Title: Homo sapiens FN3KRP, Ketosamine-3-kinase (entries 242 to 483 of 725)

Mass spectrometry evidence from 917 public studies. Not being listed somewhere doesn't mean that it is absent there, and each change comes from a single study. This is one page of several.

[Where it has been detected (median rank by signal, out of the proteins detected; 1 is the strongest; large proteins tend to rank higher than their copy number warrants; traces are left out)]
• EGI-1 cells [#2400 of 5800 (1 study)]
• TIG-3 cells [#2500 of 6700 (1 study)]
• renal proximal tubular epithelial cells (Homo sapiens with BK polyomavirus) [#2700 of 7500 (1 study)]
• A549 cells (Homo sapiens with Severe acute respiratory syndrome coronavirus 2) [#2000 of 4100 (4 studies, 1200 to 2500)]
• blood outgrowth endothelial cells [#2800 of 8300 (1 study)]
• myoblasts [#1800 of 3400 (1 study)]
• LPS141 cells [#2500 of 6600 (1 study)]
• occipital artery [#2000 of 4200 (1 study)]
• hepatocytes [#2000 of 4100 (7 studies, 1400 to 2800)]
• SCC13 cells [#2100 of 4400 (1 study)]
• heart left ventricle [#2300 of 5600 (2 studies, 2200 to 2500)]
• cancer cell lines [#2600 of 6900 (2 studies, 2300 to 2900)]
• H441 cells [#2800 of 7700 (2 studies, 2500 to 3100)]
• cortical plate [#1600 of 2600 (1 study)]
• bronchoalveolar lavage fluid [#2200 of 4600 (1 study)]
• kidney cortex [#2200 of 4600 (2 studies, 2100 to 2200)]
• MEG-01 cells [#2700 of 7300 (2 studies, 2200 to 3300)]
• HT-29 cells [#2900 of 8300 (4 studies, 1800 to 3200)]
• COR-L24 cells [#2900 of 8500 (1 study)]
• umbilical vein endothelial cells [#2400 of 5500 (4 studies, 1500 to 3600)]
• Kasumi-1 cells [#2100 of 4500 (3 studies, 870 to 3000)]
• KGN cells [#2000 of 4100 (3 studies, 1600 to 2400)]
• BT-20 cells [#2500 of 6000 (2 studies, 2200 to 2800)]
• kidney tubules [#2300 of 5000 (1 study)]
• renal proximal tubular epithelial cells [#2800 of 7500 (1 study)]
• regulatory T cells [#1800 of 3100 (1 study)]
• MDA-MB-231 cells [#2400 of 5700 (21 studies, middle half 2100 to 3000)]
• dentate gyrus [#2300 of 4900 (1 study)]
• HMy2.C1R cells [#2800 of 7700 (1 study)]
• AsPC-1 cells [#2400 of 5300 (2 studies, 2000 to 2800)]
• H1792 cells [#1700 of 2900 (1 study)]
• SK-N-SH cells (Homo sapiens with Severe acute respiratory syndrome coronavirus 2) [#2200 of 4600 (1 study)]
• MRC-5 cells [#2500 of 5900 (1 study)]
• muscle-tendon tissue [#1800 of 3000 (1 study)]
• neuroblastoma cells [#2000 of 3800 (1 study)]
• left ventricle myocardium [#1700 of 2800 (1 study)]
• lung tumor [#2500 of 5700 (4 studies, 1900 to 3400)]
• MAST109 cells [#3100 of 8700 (1 study)]
• exocrine pancreas [#2500 of 5800 (2 studies, 2300 to 2700)]
• LS174T cells [#2500 of 6000 (1 study)]
• NCI-H1975 cells [#2900 of 7900 (1 study)]
• A-498 cells [#2800 of 7400 (1 study)]
• fibroblasts (Homo sapiens with Murine respirovirus) [#2800 of 7300 (1 study)]
• HPAC cells [#2600 of 6100 (1 study)]
• tonsil [#2300 of 5000 (1 study)]
• SET-2 cells [#2600 of 5900 (1 study)]
• SK-MEL-2 cells [#2700 of 6600 (1 study)]
• iPSC-derived midbrain dopaminergic neurons [#2700 of 6800 (2 studies)]
• Capan-2 cells [#2300 of 4900 (1 study)]
• HT-1080 cells [#3000 of 8200 (3 studies, 2300 to 5300)]
• ACH-3P cells [#1700 of 2600 (1 study)]
• adrenal gland [#2600 of 6300 (3 studies, 2100 to 3100)]
• Mast97 cells [#3100 of 8700 (1 study)]
• HPAF-II cells [#2300 of 4900 (1 study)]
• MOLT-4 cells [#2500 of 5600 (2 studies, 2200 to 2800)]
• PANC-1 cells [#2700 of 6600 (5 studies, 810 to 3100)]
• kidney organoids [#2200 of 4200 (1 study)]
• monocyte-derived macrophages [#2400 of 5000 (4 studies, 1500 to 4000)]
• 22Rv1 cells [#2400 of 5200 (7 studies, 1200 to 4000)]
• exocrine pancreas parenchyma [#2600 of 5900 (1 study)]
• HPNE cells [#2400 of 4900 (1 study)]
• high-grade glioma [#2300 of 4600 (1 study)]
• JeKo-1 cells [#2500 of 5500 (1 study)]
• patient-derived glioblastoma cells [#2200 of 4100 (1 study)]
• left ventricle [#2400 of 5000 (5 studies, 1200 to 3500)]
• embryonic stem cells [#3200 of 9000 (3 studies, 2700 to 4100)]
• MRC-5 cells (Homo sapiens with Simian adenovirus Y25 with Severe acute respiratory syndrome coronavirus 2) [#2600 of 5900 (1 study)]
• SK-N-BE(2) cells [#2700 of 6600 (2 studies, 2400 to 3100)]
• skin fibroblasts [#2300 of 4500 (5 studies, 1500 to 3300)]
• trophectoderm-like cells [#3200 of 8600 (1 study)]
• pluripotent stem cell-derived neurons [#2200 of 4100 (1 study)]
• thyroid gland [#2200 of 4100 (2 studies, 1600 to 2700)]
• thymus [#1900 of 3100 (1 study)]
• activated CD4+ T cells [#2000 of 3400 (1 study)]
• honeycomb cyst airway [#2000 of 3500 (1 study)]
• motor cortex [#1900 of 3000 (1 study)]
• HaCaT cells (Homo sapiens with Human alphaherpesvirus 1) [#2600 of 5800 (1 study)]
• T cells [#2300 of 4600 (4 studies, 1200 to 2900)]
• nasal epithelium ALI culture [#2300 of 4300 (1 study)]
• Caki-2 cells [#2000 of 3300 (1 study)]
• cartilage chondrocytes [#1900 of 3100 (1 study)]
• U2OS cells [#2800 of 6700 (9 studies, middle half 2600 to 3600)]
• NCH82 cells [#1800 of 2600 (1 study)]
• iPSC-derived myoblasts [#2600 of 5700 (1 study)]
• peripheral blood leukemia cells [#2600 of 5600 (3 studies, 2500 to 3500)]
• iPSC-derived retinal pigment epithelium [#3000 of 7600 (1 study)]
• HFFF-TERT fibroblasts [#2900 of 6900 (2 studies, 2400 to 3400)]
• JSQ-3 cells [#2000 of 3300 (1 study)]
• CHME3 cells [#2100 of 3800 (1 study)]
• KCNR cells [#3200 of 8700 (1 study)]
• cancer-associated fibroblasts [#2900 of 6700 (2 studies, 2700 to 3000)]
• SKOV3-IP1 cells [#2800 of 6300 (1 study)]
• WPMY-1 cells [#1900 of 3100 (1 study)]
• valve interstitial cells [#3000 of 7600 (1 study)]
• Ramos cells [#2600 of 5500 (4 studies, 1900 to 3200)]
• Caco-2 cells [#2500 of 5200 (5 studies, 2100 to 3500)]
• conventional CD4+ T cells [#1900 of 3000 (1 study)]
• melanoma [#3000 of 7300 (3 studies, 1500 to 3100)]
• nasal epithelium ALI culture (Homo sapiens with Severe acute respiratory syndrome coronavirus 2) [#2300 of 4300 (1 study)]
• soleus muscle [#2400 of 4700 (2 studies, 1900 to 2900)]
• testis [#2700 of 5700 (1 study)]
• U937 cells [#2600 of 5400 (6 studies, 2200 to 4800)]
• MelJuSo cells [#2900 of 6700 (1 study)]
• MM.1S cells [#2800 of 6400 (6 studies, 1600 to 3900)]
• trophoblast stem cells [#2600 of 5200 (2 studies, 2300 to 2800)]
• left atrium [#2600 of 5300 (1 study)]
• cardiac organoids [#2600 of 5200 (2 studies, 1700 to 3400)]
• pancreatic duct-like organoids [#2600 of 5200 (2 studies, 2300 to 2800)]
• CD3+ T cells [#2000 of 3100 (1 study)]
• HUVEC [#2900 of 6500 (5 studies, 2200 to 3900)]
• SK-N-SH cells (Homo sapiens with West Nile virus) [#2000 of 3200 (1 study)]
• HEL cells [#2700 of 5500 (1 study)]
• MV4-11 cells [#2900 of 6700 (5 studies, 1800 to 3400)]
• bone marrow mesenchymal stromal cells [#2800 of 5800 (1 study)]
• mesenchymal stem cells [#3000 of 7200 (2 studies, 2000 to 4100)]
• HCT116 cells [#2800 of 6000 (23 studies, middle half 2300 to 3200)]
• olfactory mucosa [#2100 of 3300 (1 study)]
• SK-MEL-239 cells [#2500 of 4700 (1 study)]
• RPMI-8226 cells [#2800 of 6200 (2 studies, 2800 to 2900)]
• KYSE-270 cells [#3300 of 8300 (1 study)]
• SK-N-SH cells (Homo sapiens with Japanese encephalitis virus) [#2100 of 3200 (1 study)]
• HFFF-TERT fibroblasts (Homo sapiens with Vaccinia virus) [#3000 of 6900 (2 studies, 2500 to 3500)]
• GSC456 glioblastoma stem cells [#3000 of 7000 (1 study)]
• DLD-1 cells [#3400 of 8900 (3 studies, 3000 to 3800)]
• Panc 10.05 cells [#2700 of 5500 (1 study)]
• A431 cells [#2900 of 6200 (2 studies, 2300 to 3500)]
• mesangial cells [#3000 of 6800 (1 study)]
• HEK293T cells [#2900 of 6200 (29 studies, middle half 2000 to 3500)]
• OCI cells [#2000 of 2900 (1 study)]
• KM12 cells [#2400 of 4300 (1 study)]
• tumor pericytes [#2700 of 5600 (1 study)]
• U-87 MG cells [#3200 of 7400 (3 studies, 1100 to 4500)]
• MM6 cells [#2800 of 5900 (1 study)]
• HEK293 cells [#3100 of 7100 (29 studies, middle half 2600 to 3800)]
• AML blasts [#2800 of 5800 (2 studies, 2400 to 3200)]
• HL-60 cells [#2800 of 5500 (4 studies, 1400 to 3800)]
• K562 cells [#3100 of 6900 (16 studies, middle half 2400 to 3300)]
• keratinocytes [#2400 of 4100 (4 studies, 2000 to 2400)]
• monocytes [#2100 of 3100 (2 studies, 1500 to 2700)]
• WM239A cells [#3200 of 7200 (1 study)]
• ovarian clear cell carcinoma cells [#2900 of 6100 (1 study)]
• MCF-7 cells [#3000 of 6400 (19 studies, middle half 2700 to 3800)]
• iPSC-derived cortical neurons [#2800 of 5500 (2 studies, 2400 to 3200)]
• peripheral blood leukocytes [#2400 of 4100 (1 study)]
• endothelial cells [#2500 of 4300 (1 study)]
• NLF cells [#2200 of 3600 (1 study)]
• temporal lobe [#2300 of 3800 (1 study)]
• CD34+ bone marrow cells [#2400 of 4100 (1 study)]
• KARPAS-45 cells [#2200 of 3400 (1 study)]
• iPSC-derived podocytes [#2200 of 3400 (1 study)]
• dermal fibroblasts [#2900 of 5800 (6 studies, 1900 to 3600)]
• placenta barrier model [#3200 of 7000 (1 study)]
• Calu-3 cells [#3300 of 7400 (2 studies, 2100 to 4400)]
• HFF-1 cells [#2800 of 5400 (3 studies, 1700 to 3400)]
• Mono-Mac-6 cells [#2900 of 6000 (1 study)]
• SW480 and SW620 cells [#2300 of 3700 (1 study)]
• Flp-In 293 cells [#3300 of 7700 (1 study)]
• HSMM-C3 cells [#2400 of 4100 (1 study)]
• NCI-H660 cells [#3700 of 9500 (1 study)]
• VCaP cells [#3000 of 6300 (2 studies, 2500 to 3500)]
• liver metastasis [#3200 of 7000 (1 study)]
• CD4+ CAR-T cells [#2700 of 5100 (1 study)]
• bladder cancer cell lines [#2700 of 4900 (1 study)]
• SK-N-SH cells [#2200 of 3300 (1 study)]
• mature monocyte-derived dendritic cells (Homo sapiens with human herpesvirus 2) [#2400 of 3800 (1 study)]
• MOLM-13 cells [#2900 of 5800 (3 studies, 2200 to 3300)]
• GAMG cells [#3300 of 7400 (1 study)]
• SK-OV-3 cells [#2400 of 3900 (1 study)]
• enteroids [#3100 of 6300 (1 study)]
• SK-MEL-147 cells [#3400 of 8000 (1 study)]
• hepatocyte spheroids [#2200 of 3200 (3 studies, 2100 to 2600)]
• skeletal muscle [#2600 of 4700 (3 studies, 2200 to 2600)]
• A549 cells (Homo sapiens with Human adenovirus C serotype 5) [#2900 of 5600 (1 study)]
• telencephalic organoids [#3000 of 5900 (1 study)]
• dermal microvascular endothelial cells [#3200 of 6700 (2 studies, 2400 to 3900)]
• sensorimotor cortex [#2200 of 3200 (1 study)]
• urothelial cells (Homo sapiens with BK polyomavirus) [#3400 of 7500 (1 study)]
• middle temporal gyrus [#2200 of 3200 (1 study)]
• cardiac fibroblasts [#2400 of 3900 (1 study)]
• GP2d cells [#3100 of 6200 (1 study)]
• BLM cells [#3400 of 7700 (1 study)]
• glioma stem cells [#3300 of 7000 (3 studies, 2200 to 3500)]
• CD4+ T cells [#2800 of 5300 (2 studies, 1800 to 3900)]
• SUM159PT cells [#3000 of 6000 (4 studies, 2600 to 3600)]
• SNU-423 cells [#3200 of 6600 (1 study)]
• placental villi [#2200 of 3200 (1 study)]
• A375 cells [#3000 of 6000 (8 studies, middle half 2600 to 3600)]
• Expi293F cells [#2300 of 3400 (1 study)]
• Caco-2 cells (Homo sapiens with Severe acute respiratory syndrome coronavirus 2) [#2800 of 5100 (4 studies, 2200 to 3500)]
• C3A cells [#2300 of 3400 (1 study)]
• bone marrow mesenchymal stem cells [#2900 of 5500 (2 studies, 1500 to 4400)]
• iPSC-derived neuronal cells [#3500 of 7600 (1 study)]
• hTERT RPE-1 cells [#3500 of 7800 (2 studies, 2600 to 4400)]
• ARPE-19 cells [#3200 of 6600 (2 studies, 2600 to 3800)]
• differentiated neural progenitor cells [#3100 of 5900 (1 study)]
• 3D bone model [#2300 of 3300 (1 study)]
• LNCaP cells [#3200 of 6400 (4 studies, 2600 to 4000)]
• Hep3B2.1-7 cells [#3300 of 6600 (1 study)]
• urothelial cells [#3500 of 7500 (1 study)]
• RD cells [#3500 of 7700 (2 studies, 3400 to 3600)]
• Ewing sarcoma xenograft tumors (Homo sapiens with Mus musculus) [#3000 of 5600 (1 study)]
• LM2 cells [#3400 of 7400 (1 study)]
• intestinal epithelial cell monolayers [#3000 of 5500 (1 study)]
• mature monocyte-derived dendritic cells (Homo sapiens with human herpesvirus 1) [#2500 of 3800 (1 study)]
• endometrium [#2500 of 4000 (1 study)]
• lentoid bodies [#3800 of 8700 (1 study)]
• TT cells [#3600 of 8100 (1 study)]
• mature monocyte-derived dendritic cells [#2500 of 3800 (1 study)]
• ME-1 cells [#3100 of 5800 (1 study)]
• foreskin fibroblasts [#3500 of 7200 (1 study)]
• CD8+ CAR-T cells [#3300 of 6400 (1 study)]
• KM12L4a cells [#3100 of 5600 (1 study)]
• retinal pigment epithelium [#3400 of 7100 (1 study)]
• A673 cells [#3100 of 5900 (2 studies, 2700 to 3600)]
• PeTa cells [#2500 of 3700 (1 study)]
• BT40 cells [#2800 of 4600 (1 study)]
• HUVEC-CS cells [#3200 of 5900 (1 study)]
• carotid atherosclerotic plaque [#2700 of 4400 (1 study)]
• WaGa cells (Homo sapiens with Merkel cell polyomavirus) [#2600 of 4200 (1 study)]
• SD-1 cells [#3100 of 5700 (1 study)]
• NCI-H292 cells [#3200 of 6000 (1 study)]
• hematopoietic stem cells [#2400 of 3500 (1 study)]
• THP-1 macrophages [#2900 of 4900 (7 studies, 1600 to 3500)]
• EA.hy926 cells [#3700 of 7900 (2 studies, 3600 to 3700)]
• iPSC-derived neural cells [#3800 of 8300 (1 study)]
• RKO cells [#3500 of 7000 (5 studies, 2400 to 4800)]
• craniopharyngioma [#2500 of 3600 (1 study)]
• acute myeloid leukemia cells [#2700 of 4300 (1 study)]
• peripheral blood AML blasts [#3100 of 5500 (1 study)]
• iPSC-derived cardiac cells [#3500 of 6800 (1 study)]
• C-28/I2 cells [#2600 of 3800 (1 study)]
• colon mucosa [#2700 of 4200 (3 studies, 2100 to 3200)]
• oral squamous cell carcinoma [#2800 of 4600 (1 study)]
• KG-1 cells [#3300 of 6000 (1 study)]
• AC16 cells [#3400 of 6500 (2 studies, 2800 to 4000)]
• SK-N-BE(2) cells (Homo sapiens with Human alphaherpesvirus 3) [#3200 of 5600 (1 study)]
• induced hepatocytes [#3200 of 5900 (1 study)]
• T2 cells [#2900 of 4700 (1 study)]
• A549-hACE2 cells (Homo sapiens with Severe acute respiratory syndrome coronavirus 2) [#3500 of 6700 (1 study)]
• KG-1a cells [#3300 of 6000 (1 study)]
• PL-21 cells [#3200 of 5700 (1 study)]
• gastric cancer cell lines [#3700 of 7500 (1 study)]